## RPS7B Small ribosomal subunit protein eS7y, Arabidopsis thaliana

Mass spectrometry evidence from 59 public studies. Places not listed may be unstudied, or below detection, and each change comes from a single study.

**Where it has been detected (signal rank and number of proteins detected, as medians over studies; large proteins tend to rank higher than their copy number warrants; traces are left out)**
• seed  rank 400 of 7800 (1 study)
• shoot  rank 440 of 4400 (5 studies, 160 to 1800)
• whole plant  rank 510 of 4600 (5 studies, 240 to 750)
• seedling (Arabidopsis thaliana with Actinacidiphila bryophytorum)  rank 370 of 2400 (1 study)
• mature pollen  rank 520 of 3700 (1 study)
• root  rank 650 of 5700 (6 studies, 66 to 1300)
• seedling (Arabidopsis thaliana with Actinacidiphila cocklensis)  rank 430 of 2400 (1 study)
• rosette  rank 630 of 3800 (3 studies, 260 to 990)
• seedling  rank 740 of 3800 (19 studies, middle half 450 to 1300)
• cultured cells  rank 780 of 3500 (3 studies, 130 to 1300)
• leaf epidermis  rank 960 of 3700 (1 study)
• leaf epidermis (Arabidopsis thaliana with Fusarium graminearum)  rank 1000 of 3600 (1 study)
• leaf  rank 940 of 2500 (11 studies, middle half 630 to 1200)
• cell suspension culture  rank 2000 of 4800 (1 study)
• dry seed  rank 1800 of 2800 (1 study)

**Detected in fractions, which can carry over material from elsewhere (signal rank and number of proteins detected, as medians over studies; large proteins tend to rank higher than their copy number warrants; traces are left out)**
• cell suspension culture, soluble fraction  rank 400 of 6000 (1 study)
• root, plasma membrane  rank 420 of 4800 (1 study)
• leaf, soluble fraction  rank 220 of 790 (1 study)
• leaf, cell wall  rank 420 of 2300 (1 study)
• cultured cells, clathrin-coated vesicles  rank 520 of 3400 (1 study)
• inflorescence, nuclei-enriched extract  rank 710 of 3200 (1 study)
• seed, monosomes  rank 1000 of 6300 (1 study)
• leaf, membranes  rank 660 of 2600 (1 study)

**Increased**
• phosphate vs phosphate-starved [Arabidopsis thaliana suspension cell cultures]: 1.9× (n=4)
• 48 h phosphate resupply vs continued phosphate starvation [shoots of Arabidopsis thaliana seedlings]: 2.3× (n=4)

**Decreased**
• Cvi-0 vs Col-0, imbibed seeds, monosomal fraction [seeds of Arabidopsis thaliana accession Cvi-0 vs seeds of Arabidopsis thaliana accession Col-0]: 5.4× (n=3)